# Nbeal1 (Neurobeachin like 1), Mus musculus

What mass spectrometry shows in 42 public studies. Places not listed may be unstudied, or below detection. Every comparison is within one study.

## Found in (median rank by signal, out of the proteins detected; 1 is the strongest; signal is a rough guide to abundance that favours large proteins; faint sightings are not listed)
* cardiomyocytes [no. 520 of 5500 (1 study)]
* heart left ventricle [no. 1600 of 5100 (1 study)]
* glomeruli [no. 2600 of 9700 (1 study)]
* kidney glomerulus [no. 2600 of 8800 (1 study)]
* Hoxb8-derived macrophages [no. 2000 of 4300 (1 study)]
* lung [no. 2400 of 6300 (7 studies, 450 to 4300)]
* podocytes [no. 2200 of 5500 (2 studies, 2000 to 2500)]
* heart [no. 2200 of 4800 (5 studies, 820 to 4100)]
* hepatoma cells [no. 3300 of 8600 (1 study)]
* MH22a cells [no. 3300 of 6300 (1 study)]
* lung fibroblasts [no. 3600 of 7100 (1 study)]
* Hepa 1-6 cells [no. 3000 of 4500 (1 study)]
* liver [no. 3900 of 7400 (3 studies, 3700 to 4600)]
* thoracic aorta [no. 4000 of 7900 (1 study)]
* proximal colon [no. 3600 of 5900 (1 study)]
* distal colon [no. 3600 of 6000 (1 study)]
* gonadal white adipocytes [no. 4200 of 7600 (1 study)]
* cortical astrocytes [no. 4000 of 6500 (1 study)]
* cerebral cortex [no. 4200 of 7000 (1 study)]
* pancreatic cancer cells [no. 4300 of 7100 (1 study)]
* C2C12 cells [no. 4300 of 7200 (1 study)]
* stomach [no. 4400 of 7400 (2 studies, 3900 to 4900)]
* large intestine [no. 4400 of 7300 (1 study)]
* ileum [no. 4100 of 6100 (1 study)]
* brain [no. 5700 of 11000 (1 study)]
* ML-1 cells [no. 4800 of 7100 (1 study)]
* forebrain [no. 5000 of 7600 (1 study)]
* embryonic stem cells [no. 5000 of 7200 (1 study)]
* intestinal epithelial cells [no. 5000 of 7300 (1 study)]

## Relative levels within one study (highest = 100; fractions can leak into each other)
* podocytes 100, mesangial cells 53, glomerular endothelial cells 31
* cerebellum 100, hippocampus 74, cerebral cortex 47
* kidney 100, liver 83, brain 56

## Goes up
* Myc knockout vs control [splenic follicular B cells from mice, sorted and activated in culture with anti-IgM and IL-4 for 24 h]: 1.6× (n=3)
* Ctu1 knockout vs control, both with 50 nM rapamycin [mouse EPP2 pancreatic cancer cells with doxycycline-induced Cas9]: 1.6× (n=5)
* Elp3 knockout vs control, both with 50 nM rapamycin [mouse EPP2 pancreatic cancer cells with doxycycline-induced Cas9]: 1.7× (n=5)
* 50 nM rapamycin (40 h) vs DMSO in Ctu1 knockout cells [mouse EPP2 pancreatic cancer cells with doxycycline-induced Cas9]: 1.7× (n=5)
* 50 nM rapamycin (40 h) vs DMSO in Elp3 knockout cells [mouse EPP2 pancreatic cancer cells with doxycycline-induced Cas9]: 1.8× (n=5)
* hepatocyte Tsc1 knockout with RagA GTP vs wild type [livers of adult female mice after 24 h fasting]: 1.5× (n=4)
* 32 °C vs 37 °C, both in 350 mOsm/l medium [quiescent primary lung fibroblasts from mice, grown to confluence in culture]: 1.4× (n=2)
* postnatal day 5 vs day 2 [oocytes isolated from mouse ovaries]: 1.9× (n=6)

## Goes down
* wild-type Citrobacter rodentium infection vs uninfected [intestinal epithelial cells isolated from the colon of mice]: 1.4× (n=2)

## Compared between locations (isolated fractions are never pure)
* kidney vs brain [Mus musculus]: 1.8× higher (n=2)
* liver vs brain [Mus musculus]: 1.5× higher (n=2)
* podocytes vs endothelial cells [Mus musculus]: 2.8× higher (n=5)

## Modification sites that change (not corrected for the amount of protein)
* S132 phosphorylation (F7BJ98): JAK2 V617F vs wild-type JAK2, both untreated [mouse Ba/F3 pro-B cells expressing JAK2]: 1.7× lower (n=4)
* S1401 phosphorylation (E9PYP2): insulin (100 nM, 10 min) vs no insulin, in control cells [mouse 3T3-L1 adipocytes differentiated in culture]: 1.7× lower (n=6)
* S1401 phosphorylation (E9PYP2): human ULK1 re-expression vs vector control, both starved in HBSS [ULK1/ULK2 double knockout mouse embryonic fibroblasts]: 1.9× lower (n=5)